**RSC6 (Chromatin structure-remodeling complex protein RSC6) in Saccharomyces cerevisiae [P25632]**

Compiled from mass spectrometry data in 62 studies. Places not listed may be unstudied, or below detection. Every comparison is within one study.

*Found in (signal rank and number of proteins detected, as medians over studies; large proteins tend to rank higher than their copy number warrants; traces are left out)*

cultured cells	#1600 of 3600 (55 studies, middle half 1300 to 1800)
meiotic cells	#1500 of 2600 (1 study)

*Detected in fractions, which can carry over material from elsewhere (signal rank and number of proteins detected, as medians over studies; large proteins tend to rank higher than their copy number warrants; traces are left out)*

cultured cells, chromatin	#230 of 4300 (2 studies, 100 to 360)
cultured cells, 24,000 g pellet	#700 of 3400 (1 study)
cultured cells, nucleus	#750 of 3400 (2 studies, 570 to 920)
cultured cells, 6,000 g pellet	#850 of 4000 (1 study)
cultured cells, 12,000 g pellet	#810 of 3600 (1 study)
cultured cells, 1,000 g pellet	#850 of 3900 (1 study)
cultured cells, 78,000 g pellet	#750 of 2800 (1 study)
cultured cells, 3,000 g pellet	#900 of 3900 (1 study)

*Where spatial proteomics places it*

nucleus	yeast cells

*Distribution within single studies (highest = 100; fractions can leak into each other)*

fractions of cultured cells: 3,000 g pellet 100, 1,000 g pellet 98, 6,000 g pellet 96, 24,000 g pellet 78, down to cytosol 27

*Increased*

nitrogen limitation (C/N 30) vs carbon limitation [Saccharomyces cerevisiae chemostat cultures at dilution rate 0.2 per hour]: 2× (n=2)
nitrogen limitation (C/N 50) vs carbon limitation [Saccharomyces cerevisiae chemostat cultures at dilution rate 0.2 per hour]: 2.7× (n=2)

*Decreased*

tunicamycin (4 h) vs untreated [wild-type Saccharomyces cerevisiae cells grown in SCD medium]: 1.5× (n=4)
46 °C for 10 min vs 25 °C [soluble fraction of Saccharomyces cerevisiae cultures]: 4.5× (n=3)
46 °C for 30 min vs 25 °C [soluble fraction of Saccharomyces cerevisiae cultures]: 8.9× (n=3)
Zeocin vs untreated, in wild-type cells [chromatin fraction of alpha-factor G1-arrested Saccharomyces cerevisiae cells]: 2.8× (n=3)
42 °C for 60 min vs 25 °C, Hsf1-depleted Msn2/4-deleted cells [Saccharomyces cerevisiae cells]: 2.2× (n=3)

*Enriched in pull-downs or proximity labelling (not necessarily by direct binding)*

Sgo1-6His-3Flag pull-down vs untagged control [affinity purifications of Sgo1-6His-3Flag from Saccharomyces cerevisiae cells arrested in benomyl vs affinity purifications from Saccharomyces cerevisiae cells arrested in benomyl]: quantified only in wild-type Sgo1 (n=3)

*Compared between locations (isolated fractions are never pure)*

Elo3-isolated ER membranes vs whole cell lysate [Saccharomyces cerevisiae cells expressing Elo3 bait grown in SCD complete medium]: 2.7× lower (n=3)
Rtn1-isolated ER membranes vs whole cell lysate [Saccharomyces cerevisiae cells expressing Rtn1 bait grown in SCD complete medium]: 3× lower (n=3)

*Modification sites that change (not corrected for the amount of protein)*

T303 phosphorylation (P25632): 8 days of starvation vs exponential growth, both untreated [Saccharomyces cerevisiae cells grown in SD medium]: quantified only in day 8 untreated (n=3)